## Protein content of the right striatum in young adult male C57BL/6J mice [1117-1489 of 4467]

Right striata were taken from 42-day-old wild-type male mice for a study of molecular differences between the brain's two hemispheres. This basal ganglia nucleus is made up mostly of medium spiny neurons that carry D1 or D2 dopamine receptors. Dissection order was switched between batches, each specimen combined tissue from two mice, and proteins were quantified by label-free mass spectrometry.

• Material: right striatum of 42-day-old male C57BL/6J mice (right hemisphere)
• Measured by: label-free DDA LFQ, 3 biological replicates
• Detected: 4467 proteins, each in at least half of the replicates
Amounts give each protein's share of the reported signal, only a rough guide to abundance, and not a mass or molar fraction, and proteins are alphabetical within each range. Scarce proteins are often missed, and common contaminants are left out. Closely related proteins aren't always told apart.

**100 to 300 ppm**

| Gene | Description |
| --- | --- |
| Acsbg1 | Long-chain-fatty-acid--CoA ligase ACSBG1 |
| Adam23 | Disintegrin and metalloproteinase domain-containing protein 23 |
| Adsl | Adenylosuccinate lyase |
| Adss2 | Adenylosuccinate synthetase isozyme 2 |
| Agl | Amylo-1,6-glucosidase, 4-alpha-glucanotransferase |
| Ak3 | GTP:AMP phosphotransferase AK3, mitochondrial |
| Arhgdib | Rho GDP-dissociation inhibitor 2 |
| Arhgef7 | Rho guanine nucleotide exchange factor 7 |
| Arl3 | ADP-ribosylation factor-like protein 3 |
| Aspa | Aspartoacylase |
| Ass1 | Argininosuccinate synthase |
| Astn1 | Astrotactin-1 |
| Atad3a | ATPase family AAA domain-containing protein 3A |
| Atp6v1g1 | V-type proton ATPase subunit G 1 |
| Auh | Methylglutaconyl-CoA hydratase, mitochondrial |
| Bag6 | Large proline-rich protein BAG6 |
| Brk1 | Protein BRICK1 |
| Brsk1 | Serine/threonine-protein kinase BRSK1 |
| Celf2 | CUGBP Elav-like family member 2 |
| Ciapin1 | Anamorsin |
| Cnksr2 | Connector enhancer of kinase suppressor of ras 2 |
| Copa | Coatomer subunit alpha |
| Copb2 | Coatomer subunit beta' |
| Csnk2b | Casein kinase II subunit beta |
| Cspg5 | Chondroitin sulfate proteoglycan 5 |
| Cttnbp2 | Cortactin-binding protein 2 |
| Cuta | Protein CutA |
| Cyb5b | Cytochrome b5 type B |
| Dhodh | Dihydroorotate dehydrogenase (quinone), mitochondrial |
| Diras2 | GTP-binding protein Di-Ras2 |
| Dock3 | Dedicator of cytokinesis protein 3 |
| Eif4g1 | Eukaryotic translation initiation factor 4 gamma 1 |
| Elob | Elongin-B |
| Eloc | Elongin-C |
| Fbxo2 | F-box only protein 2 |
| Fdps | Farnesyl pyrophosphate synthase |
| Fkbp4 | Peptidyl-prolyl cis-trans isomerase FKBP4 |
| Get3 | ATPase GET3 |
| Gna11 | Guanine nucleotide-binding protein subunit alpha-11 |
| Gspt1 | Eukaryotic peptide chain release factor GTP-binding subunit ERF3A |
| Gsto1 | Glutathione S-transferase omega-1 |
| Guk1 | Guanylate kinase |
| Hdgf | Hepatoma-derived growth factor |
| Hexb | Beta-hexosaminidase subunit beta |
| Hnrnph2 | Heterogeneous nuclear ribonucleoprotein H2 |
| Ilf2 | Interleukin enhancer-binding factor 2 |
| Inpp4a | Type I inositol 3,4-bisphosphate 4-phosphatase |
| Ipo7 | Importin-7 |
| Khdrbs1 | KH domain-containing, RNA-binding, signal transduction-associated protein 1 |
| Kpna3 | Importin subunit alpha-4 |
| Lgalsl | Galectin-related protein |
| Lmo7 | LIM domain only 7 |
| Map1lc3a | Microtubule-associated protein 1 light chain 3 alpha |
| Mark2 | Serine/threonine-protein kinase MARK2 |
| Mast3 | Microtubule-associated serine/threonine-protein kinase 3 |
| Mlf2 | Myeloid leukemia factor 2 |
| Mpst | 3-mercaptopyruvate sulfurtransferase |
| Mtcl3 | Microtubule cross-linking factor 3 |
| Nars1 | Asparagine--tRNA ligase, cytoplasmic |
| Ndufb11 | NADH dehydrogenase [ubiquinone] 1 beta subcomplex subunit 11, mitochondrial |
| Nlrx1 | NLR family member X1 |
| Nmt1 | Glycylpeptide N-tetradecanoyltransferase 1 |
| Ntrk2 | BDNF/NT-3 growth factors receptor |
| Nudt3 | Diphosphoinositol polyphosphate phosphohydrolase 1 |
| Paics | Bifunctional phosphoribosylaminoimidazole carboxylase/phosphoribosylaminoimidazole succinocarboxamide synthetase |
| Pgls | 6-phosphogluconolactonase |
| Pitpnm2 | Membrane-associated phosphatidylinositol transfer protein 2 |
| Pitrm1 | Presequence protease, mitochondrial |
| Prpsap2 | Phosphoribosyl pyrophosphate synthase-associated protein 2 |
| Psma3 | Proteasome subunit alpha type-3 |
| Psmc5 | 26S proteasome regulatory subunit 8 |
| Psmd3 | 26S proteasome non-ATPase regulatory subunit 3 |
| Rab35 | Ras-related protein Rab-35 |
| Rbbp7 | Histone-binding protein RBBP7 |
| Rcn2 | Reticulocalbin-2 |
| Rdx | Radixin |
| Rhog | Rho-related GTP-binding protein RhoG |
| Rpl22 | Large ribosomal subunit protein eL22 |
| Rps2 | Small ribosomal subunit protein uS5 |
| Rps3 | Small ribosomal subunit protein uS3 |
| Sec23a | Protein transport protein Sec23A |
| Serpina1e | Alpha-1-antitrypsin 1-5 |
| Sfxn1 | Sideroflexin-1 |
| Sgta | Small glutamine-rich tetratricopeptide repeat-containing protein alpha |
| Slc12a2 | Solute carrier family 12 member 2 |
| Slc32a1 | Vesicular inhibitory amino acid transporter |
| Slc6a11 | Sodium- and chloride-dependent GABA transporter 3 |
| Sorbs1 | Sorbin and SH3 domain-containing protein 1 |
| Srgap2 | SLIT-ROBO Rho GTPase-activating protein 2 |
| Ssb | Lupus La protein homolog |
| Syt7 | Synaptotagmin-7 |
| Tiprl | TIP41-like protein |
| Tmod1 | Tropomodulin-1 |
| Tnc | Tenascin |
| Tnik | Traf2 and NCK-interacting protein kinase |
| Trap1 | Heat shock protein 75 kDa, mitochondrial |
| Trim3 | Tripartite motif-containing protein 3 |
| Uba5 | Ubiquitin-like modifier-activating enzyme 5 |
| Ube2d2/Ube2d3 | Ubiquitin-conjugating enzyme E2 D2 |
| Uqcr10 | Cytochrome b-c1 complex subunit 9 |
| Vat1 | Synaptic vesicle membrane protein VAT-1 homolog |
| Vps29 | Vacuolar protein sorting-associated protein 29 |

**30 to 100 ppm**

| Gene name | Description |
| --- | --- |
| Abce1 | ATP-binding cassette sub-family E member 1 |
| Abhd12 | Lysophosphatidylserine lipase ABHD12 |
| Acadl | Long-chain specific acyl-CoA dehydrogenase, mitochondrial |
| Acot13 | Acyl-coenzyme A thioesterase 13 |
| Acot9/Acot10 | Acyl-coenzyme A thioesterase 9, mitochondrial |
| Acsf2 | Medium-chain acyl-CoA ligase ACSF2, mitochondrial |
| Acy1 | Aminoacylase-1 |
| Adgrl3 | Adhesion G protein-coupled receptor L3 |
| Adk | Adenosine kinase |
| Ado | 2-aminoethanethiol dioxygenase |
| Agap3 | Arf-GAP with GTPase, ANK repeat and PH domain-containing protein 3 |
| Agfg1 | Arf-GAP domain and FG repeat-containing protein 1 |
| Akr7a2 | Aflatoxin B1 aldehyde reductase member 2 |
| Aldh4a1 | Delta-1-pyrroline-5-carboxylate dehydrogenase, mitochondrial |
| Alg2 | Alpha-1,3/1,6-mannosyltransferase ALG2 |
| Ap1g1 | AP-1 complex subunit gamma-1 |
| Ap2s1 | AP-2 complex subunit sigma |
| Ap3m2 | AP-3 complex subunit mu-2 |
| Apmap | Adipocyte plasma membrane-associated protein |
| Aqp4 | Aquaporin-4 |
| Arhgap32 | Rho GTPase-activating protein 32 |
| Arhgap35 | Rho GTPase-activating protein 35 |
| Arhgap44 | Rho GTPase-activating protein 44 |
| Armc6 | Armadillo repeat-containing protein 6 |
| Armt1 | Damage-control phosphatase ARMT1 |
| Arpp21 | cAMP-regulated phosphoprotein 21 |
| Asap1 | Arf-GAP with SH3 domain, ANK repeat and PH domain-containing protein 1 |
| Atad1 | Outer mitochondrial transmembrane helix translocase |
| Atl2 | Atlastin-2 |
| Atox1 | Copper transport protein ATOX1 |
| Bcl2l13 | Bcl-2-like protein 13 |
| Btbd17 | BTB/POZ domain-containing protein 17 |
| Btbd8 | BTB/POZ domain-containing protein 8 |
| Cab39 | Calcium-binding protein 39 |
| Cacna1e | Voltage-dependent R-type calcium channel subunit alpha-1E |
| Cacna2d2 | Voltage-dependent calcium channel subunit alpha-2/delta-2 |
| Cacnb4 | Voltage-dependent L-type calcium channel subunit beta-4 |
| Calcoco1 | Calcium-binding and coiled-coil domain-containing protein 1 |
| Camk1d | Calcium/calmodulin-dependent protein kinase type 1D |
| Capns1 | Calpain small subunit 1 |
| Caprin1 | Caprin-1 |
| Cbx3 | Chromobox protein homolog 3 |
| Cds2 | Phosphatidate cytidylyltransferase 2 |
| Cdv3 | Protein CDV3 |
| Cenpv | Centromere protein V |
| Chl1 | Neural cell adhesion molecule L1-like protein |
| Cntfr | Ciliary neurotrophic factor receptor subunit alpha |
| Cntn2 | Contactin-2 |
| Copb1 | Coatomer subunit beta |
| Cops6 | COP9 signalosome complex subunit 6 |
| Cops7a | COP9 signalosome complex subunit 7a |
| Crkl | Crk-like protein |
| Crocc | Rootletin |
| Cryab | Alpha-crystallin B chain |
| Cryz | Quinone oxidoreductase |
| Csde1 | Cold shock domain-containing protein E1 |
| Csnk2a2 | Casein kinase II subunit alpha' |
| Cst3 | Cystatin-C |
| Cstb | Cystatin-B |
| Ctnnd1 | Catenin delta-1 |
| Cul3 | Cullin-3 |
| Cyb5a | Cytochrome b5 |
| Cyp46a1 | Cholesterol 24-hydroxylase |
| D430041D05Rik | RIKEN cDNA D430041D05 gene |
| Dars1 | Aspartate--tRNA ligase, cytoplasmic |
| Dclk2 | Serine/threonine-protein kinase DCLK2 |
| Dctn4 | Dynactin subunit 4 |
| Ddost | Dolichyl-diphosphooligosaccharide--protein glycosyltransferase 48 kDa subunit |
| Dgkh | Diacylglycerol kinase eta |
| Dlgap2 | Disks large-associated protein 2 |
| Dlgap4 | Disks large-associated protein 4 |
| Dnajc11 | DnaJ homolog subfamily C member 11 |
| Dtd1 | D-aminoacyl-tRNA deacylase 1 |
| Dynlrb1 | Dynein light chain roadblock-type 1 |
| Eea1 | Early endosome antigen 1 |
| Ehd1 | EH domain-containing protein 1 |
| Eif3l | Eukaryotic translation initiation factor 3 subunit L |
| Emc1 | ER membrane protein complex subunit 1 |
| Endod1 | Endonuclease domain-containing 1 protein |
| Enoph1 | Enolase-phosphatase E1 |
| Epm2aip1 | EPM2A-interacting protein 1 |
| Epn2 | Epsin-2 |
| Exoc1 | Exocyst complex component 1 |
| Exoc8 | Exocyst complex component 8 |
| FAM120A | Constitutive coactivator of PPAR-gamma-like protein 1 |
| Farsa | Phenylalanine--tRNA ligase alpha subunit |
| Fhl1 | Four and a half LIM domains protein 1 |
| Fsd1 | Fibronectin type III and SPRY domain-containing protein 1 |
| Fxyd6 | FXYD domain-containing ion transport regulator 6 |
| Gamt | Guanidinoacetate N-methyltransferase |
| Gart | Trifunctional purine biosynthetic protein adenosine-3 |
| Gas7 | Growth arrest-specific protein 7 |
| Gclc | Glutamate--cysteine ligase catalytic subunit |
| Gcsh | Glycine cleavage system H protein, mitochondrial |
| Ggt7 | Glutathione hydrolase 7 |
| Glrx3 | Glutaredoxin-3 |
| Gnb4 | Guanine nucleotide-binding protein subunit beta-4 |
| Gpc1 | Glypican-1 |
| Gprin1 | G protein-regulated inducer of neurite outgrowth 1 |
| Gps1 | COP9 signalosome complex subunit 1 |
| Gpx1 | Glutathione peroxidase 1 |
| Gsk3a | Glycogen synthase kinase-3 alpha |
| Gsr | Glutathione reductase, mitochondrial |
| Gucy1a2 | Guanylate cyclase 1, soluble, alpha 2 |
| Hacd3 | Very-long-chain (3R)-3-hydroxyacyl-CoA dehydratase 3 |
| Hdlbp | Vigilin |
| Hgs | Hepatocyte growth factor-regulated tyrosine kinase substrate |
| Hibch | 3-hydroxyisobutyryl-CoA hydrolase, mitochondrial |
| Hip1r | Huntingtin-interacting protein 1-related protein |
| Hmgcl | Hydroxymethylglutaryl-CoA lyase, mitochondrial |
| Hnrnpll | Heterogeneous nuclear ribonucleoprotein L-like |
| Hsd17b4 | Peroxisomal multifunctional enzyme type 2 |
| Hspa2 | Heat shock-related 70 kDa protein 2 |
| Ilf3 | Interleukin enhancer-binding factor 3 |
| Iqsec2 | IQ motif and SEC7 domain-containing protein 2 |
| Isoc2a | Isochorismatase domain-containing protein 2A |
| Jcad | Junctional cadherin 5-associated protein |
| Kbtbd11 | Kelch repeat and BTB domain-containing protein 11 |
| Kcnd2 | A-type voltage-gated potassium channel KCND2 |
| Kctd12 | BTB/POZ domain-containing protein KCTD12 |
| Ktn1 | Kinectin |
| Lactb | Serine beta-lactamase-like protein LACTB, mitochondrial |
| Lcmt1 | Leucine carboxyl methyltransferase 1 |
| Lingo1 | Leucine-rich repeat and immunoglobulin-like domain-containing nogo receptor-interacting protein 1 |
| Lrrc47 | Leucine-rich repeat-containing protein 47 |
| Lypla1 | Acyl-protein thioesterase 1 |
| Maoa | Amine oxidase [flavin-containing] A |
| Maob | Amine oxidase [flavin-containing] B |
| Mapk10 | Mitogen-activated protein kinase 10 |
| Mat2a | S-adenosylmethionine synthase isoform type-2 |
| Mat2b | Methionine adenosyltransferase 2 subunit beta |
| Mfn2 | Mitofusin-2 |
| Micos10 | MICOS complex subunit Mic10 |
| Mpp3 | MAGUK p55 subfamily member 3 |
| Mtx1 | Metaxin-1 |
| Myo1d | Unconventional myosin-Id |
| Myo6 | Unconventional myosin-VI |
| Nampt | Nicotinamide phosphoribosyltransferase |
| Nceh1 | Neutral cholesterol ester hydrolase 1 |
| Ncs1 | Neuronal calcium sensor 1 |
| Ndufa11 | NADH dehydrogenase [ubiquinone] 1 alpha subcomplex subunit 11 |
| Ndufb3 | NADH dehydrogenase [ubiquinone] 1 beta subcomplex subunit 3 |
| Ndufv3 | Uncharacterized protein |
| Necab1 | N-terminal EF-hand calcium-binding protein 1 |
| Nedd4l | E3 ubiquitin-protein ligase NEDD4-like |
| Nf1 | Neurofibromin |
| Nisch | Nischarin |
| Nit2 | Omega-amidase NIT2 |
| Nlgn2 | Neuroligin-2 |
| Nptxr | Neuronal pentraxin receptor |
| Nt5c | 5'(3')-deoxyribonucleotidase, cytosolic type |
| Ociad2 | OCIA domain-containing protein 2 |
| Pak2 | Serine/threonine-protein kinase PAK 2 |
| Pcyox1 | Prenylcysteine oxidase 1 |
| Pdcd5 | Programmed cell death protein 5 |
| Pde4b | Phosphodiesterase |
| Phpt1 | 14 kDa phosphohistidine phosphatase |
| Pip4k2a | Phosphatidylinositol 5-phosphate 4-kinase type-2 alpha |
| Pip4k2c | Phosphatidylinositol 5-phosphate 4-kinase type-2 gamma |
| Pitpnc1 | Cytoplasmic phosphatidylinositol transfer protein 1 |
| Pld3 | 5'-3' exonuclease PLD3 |
| Plppr4 | Phospholipid phosphatase-related protein type 4 |
| Plxna1 | Plexin-A1 |
| Pmpca | Mitochondrial-processing peptidase subunit alpha |
| Ppib | Peptidyl-prolyl cis-trans isomerase B |
| Ppm1f | Protein phosphatase 1F |
| Prdx4 | Peroxiredoxin-4 |
| Prkca | Protein kinase C alpha type |
| Prkcsh | Glucosidase 2 subunit beta |
| Prpf19 | Pre-mRNA-processing factor 19 |
| Prpf8 | Pre-mRNA-processing-splicing factor 8 |
| Psap | Uncharacterized protein |
| Psma4 | Proteasome subunit alpha type-4 |
| Psmb3 | Proteasome subunit beta type-3 |
| Psmb5 | Proteasome subunit beta type-5 |
| Psmc2 | 26S proteasome regulatory subunit 7 |
| Psmd14 | 26S proteasome non-ATPase regulatory subunit 14 |
| Psmd4 | 26S proteasome non-ATPase regulatory subunit 4 |
| Pspc1 | Paraspeckle component 1 |
| Ptgr2 | Prostaglandin reductase 2 |
| Rab3gap1 | Rab3 GTPase-activating protein catalytic subunit |
| Rab3gap2 | Rab3 GTPase-activating protein non-catalytic subunit |
| Rab5a | Ras-related protein Rab-5A |
| Rab5c | Ras-related protein Rab-5C |
| Rabggta | Geranylgeranyl transferase type-2 subunit alpha |
| Rad23b | UV excision repair protein RAD23 homolog B |
| Rap1b | Ras-related protein Rap-1b |
| Rap1gap2 | Rap1 GTPase-activating protein 2 |
| Rbm3 | RNA-binding protein 3 |
| Rem2 | GTP-binding protein REM 2 |
| Rgs6 | Regulator of G-protein signaling 6 |
| Rhot1 | Mitochondrial Rho GTPase 1 |
| Rida | 2-iminobutanoate/2-iminopropanoate deaminase |
| Rpl10/Rpl10l | Large ribosomal subunit protein uL16 |
| Rpl10a | Large ribosomal subunit protein uL1 |
| Rpl13 | Large ribosomal subunit protein eL13 |
| Rpl15 | Large ribosomal subunit protein eL15 |
| Rpl17 | Large ribosomal subunit protein uL22 |
| Rpl23a | Large ribosomal subunit protein uL23 |
| Rpl26 | Large ribosomal subunit protein uL24 |
| Rpl6 | Large ribosomal subunit protein eL6 |
| Rpl7a | Large ribosomal subunit protein eL8 |
| Rpl8 | Large ribosomal subunit protein uL2 |
| Rps10 | Small ribosomal subunit protein eS10 |
| Rps12 | Small ribosomal subunit protein eS12 |
| Rps13 | Small ribosomal subunit protein uS15 |
| Rps18 | Small ribosomal subunit protein uS13 |
| Rps28 | Small ribosomal subunit protein eS28 |
| Rps6 | Small ribosomal subunit protein eS6 |
| RTRAF | RNA transcription, translation and transport factor protein |
| S100a1 | Protein S100-A1 |
| Scai | Protein SCAI |
| Scg2 | Secretogranin-2 |
| Scn2b | Sodium channel regulatory subunit beta-2 |
| Sec22b | Vesicle-trafficking protein SEC22b |
| Sema7a | Semaphorin-7A |
| Sf3a3 | Splicing factor 3A subunit 3 |
| Sf3b1 | Splicing factor 3B subunit 1 |
| Sh3gl1 | Endophilin-A2 |
| Sik3 | Serine/threonine-protein kinase SIK3 |
| Slc24a2 | Sodium/potassium/calcium exchanger 2 |
| Slc4a10 | Sodium-driven chloride bicarbonate exchanger |
| Smap1 | Stromal membrane-associated protein 1 |
| Smarcc2 | SWI/SNF complex subunit SMARCC2 |
| Snph | Syntaphilin |
| Snrnp200 | U5 small nuclear ribonucleoprotein 200 kDa helicase |
| Snx12 | Sorting nexin-12 |
| Snx9 | Sorting nexin-9 |
| Sorbs2 | Sorbin and SH3 domain-containing protein 2 |
| Spr | Sepiapterin reductase |
| Srsf3 | Serine/arginine-rich splicing factor 3 |
| Stam | Signal transducing adapter molecule 1 |
| Stk39 | STE20/SPS1-related proline-alanine-rich protein kinase |
| Stoml2 | Stomatin-like protein 2, mitochondrial |
| Strn3 | Striatin-3 |
| Stx12 | Syntaxin-12 |
| Stx7 | Syntaxin-7 |
| Sult4a1 | Sulfotransferase 4A1 |
| Syngr1 | Synaptogyrin-1 |
| Tbc1d10b | TBC1 domain family member 10B |
| Tecpr1 | Tectonin beta-propeller repeat-containing protein 1 |
| Tfg | PB1 domain-containing protein |
| Timm13 | Mitochondrial import inner membrane translocase subunit Tim13 |
| Tjp1 | Tight junction protein 1 |
| Tollip | Toll-interacting protein |
| Tom1 | Target of Myb1 membrane trafficking protein |
| Tomm22 | Mitochondrial import receptor subunit TOM22 homolog |
| Tomm40 | Mitochondrial import receptor subunit TOM40 homolog |
| Tpd52 | Tumor protein D52 |
| Tppp3 | Tubulin polymerization-promoting protein family member 3 |
| Tprg1l | Tumor protein p63-regulated gene 1-like protein |
| Trim46 | Tripartite motif-containing protein 46 |
| Trim9 | E3 ubiquitin-protein ligase TRIM9 |
| Tsn | Translin |
| Tspan2 | Tetraspanin-2 |
| Tst | Thiosulfate sulfurtransferase |
| Ttyh1 | Protein tweety homolog 1 |
| Twf2 | Twinfilin-2 |
| U2surp | U2 snRNP-associated SURP motif-containing protein |
| Uba2 | SUMO-activating enzyme subunit 2 |
| Uba6 | Ubiquitin-like modifier-activating enzyme 6 |
| Ube2k | Ubiquitin-conjugating enzyme E2 K |
| Ube2m | NEDD8-conjugating enzyme Ubc12 |
| Ubxn1 | UBX domain-containing protein 1 |
| Usp15 | Ubiquitin carboxyl-terminal hydrolase 15 |
| V9GZG5 | Glutamine synthetase |
| Vars1 | Valine--tRNA ligase |
| Vbp1 | Prefoldin subunit 3 |
| Vcpip1 | Deubiquitinating protein VCPIP1 |
| Wasl | Actin nucleation-promoting factor WASL |
| Ykt6 | Synaptobrevin homolog YKT6 |